Gallus gallus Cir_N domain-containing protein (CWC25) [E1BYR4]

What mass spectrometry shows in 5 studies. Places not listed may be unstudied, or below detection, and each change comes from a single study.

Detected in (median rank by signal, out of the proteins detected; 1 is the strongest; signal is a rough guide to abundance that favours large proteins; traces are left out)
* DT40 cells; #2700 of 6100 (1 study)
* chondrogenic micromass culture; #3200 of 5900 (1 study)

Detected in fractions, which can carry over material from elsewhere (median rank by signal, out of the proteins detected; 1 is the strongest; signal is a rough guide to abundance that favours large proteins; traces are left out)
* DT40 cells, chromatin; #1500 of 5700 (1 study)

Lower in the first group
* day 6 vs day 1 of chondrogenic culture — chondrogenic micromass cultures from chicken embryonic limb bud chondroprogenitor cells — 2.8× (n=3)

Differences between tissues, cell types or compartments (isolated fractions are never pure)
* migrasomes (collagen) vs cell body — Gallus gallus embryo cells — 1.4× lower (n=3)
* migrasomes (trypsin) vs cell body — Gallus gallus embryo cells — 1.4× lower (n=2)

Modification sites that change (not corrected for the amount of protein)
* S245 phosphorylation (E1BYR4): diapause (cold storage at 16 °C for about a week) vs fresh — chicken embryos (blastoderm) — 1.6× lower (n=3)